Title: Trappc4 Trafficking protein particle complex subunit 4, Rattus norvegicus

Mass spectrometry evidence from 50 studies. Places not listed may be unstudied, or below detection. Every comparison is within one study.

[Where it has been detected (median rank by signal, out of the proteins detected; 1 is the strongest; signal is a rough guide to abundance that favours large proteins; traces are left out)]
• Sertoli cells  #1300 of 4400 (1 study)
• spermatids  #1400 of 4200 (1 study)
• cerebral cortex  #1400 of 3900 (1 study)
• prostate  #1400 of 3900 (1 study)
• PC12 cells  #1200 of 2900 (2 studies, 910 to 1600)
• spinal cord  #1800 of 5500 (4 studies, 1300 to 2000)
• lung  #1700 of 5100 (3 studies, 1600 to 1800)
• spermatocytes  #1800 of 4300 (1 study)
• hippocampus  #2200 of 6800 (4 studies, 2000 to 2600)
• NR8383 cells  #2200 of 6000 (1 study)
• trigeminal ganglion  #2000 of 4800 (1 study)
• testis  #1600 of 2900 (3 studies, 1600 to 2600)
• brain  #1700 of 3200 (4 studies, 800 to 2600)
• oligodendrocyte precursor cells  #1800 of 3400 (1 study)
• frontal cortex  #2400 of 5800 (2 studies, 1500 to 3400)
• kidney  #2700 of 7300 (3 studies, 2300 to 3000)
• kidney tubules  #2500 of 5900 (1 study)
• medial amygdala  #2200 of 4500 (1 study)
• INS-1 832/13 cells  #1900 of 3200 (1 study)
• glomerulus  #2600 of 6200 (1 study)
• INS-1E cells  #3300 of 10000 (1 study)
• neurointermediate lobe of pituitary  #2900 of 7400 (2 studies)
• cultured neuronal cells  #2700 of 6300 (1 study)
• bone marrow mesenchymal stromal cells  #2900 of 7300 (1 study)
• skeletal muscle  #2000 of 3400 (1 study)
• nucleus accumbens  #2700 of 5900 (2 studies, 2400 to 3000)
• left ventricle  #2800 of 5400 (1 study)
• lateral septum  #2500 of 3800 (1 study)
• right ventricle  #3000 of 5300 (1 study)
• submandibular gland  #2800 of 4700 (1 study)
• heart left ventricle  #2500 of 3900 (1 study)
• left atrium  #3100 of 5600 (1 study)
• right atrium  #3100 of 5700 (1 study)
• thymus  #2600 of 3800 (1 study)
• heart  #3000 of 4600 (5 studies, 2000 to 3500)
• cardiomyocytes  #3300 of 5500 (1 study)
• heart primordium  #5000 of 7200 (1 study)

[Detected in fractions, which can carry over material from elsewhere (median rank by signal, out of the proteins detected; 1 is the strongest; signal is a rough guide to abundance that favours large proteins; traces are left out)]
• brain, synaptic vesicles  #270 of 2300 (2 studies, 140 to 390)
• frontal cortex, synaptosomes  #1600 of 6700 (1 study)
• INS-1E cells, nucleus  #2500 of 9300 (1 study)

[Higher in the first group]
• 3 days of differentiation vs undifferentiated myoblasts, in membrane-enriched fraction of rat L6 myoblast cell line differentiated into myotubes: 1.4x (n=3)
• 7-day myotubes vs undifferentiated myoblasts, in membrane-enriched fraction of rat L6 myoblast cell line differentiated into myotubes: 1.5x (n=3)

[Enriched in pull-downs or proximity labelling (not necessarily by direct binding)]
• AKAP2 immunoprecipitation vs control IgG, in anti-AKAP2 immunoprecipitations from primary rat cardiac fibroblasts: quantified only in AKAP2 IP (n=3)

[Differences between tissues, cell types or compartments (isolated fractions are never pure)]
• synaptic vesicle fraction vs synaptosome fraction, in Rattus norvegicus brain: 6.5x higher (n=3)
• lung vs kidney, in Rattus norvegicus: 1.7x higher (n=4)
• testis vs liver, both fresh frozen, in Rattus norvegicus: 3x higher (n=4)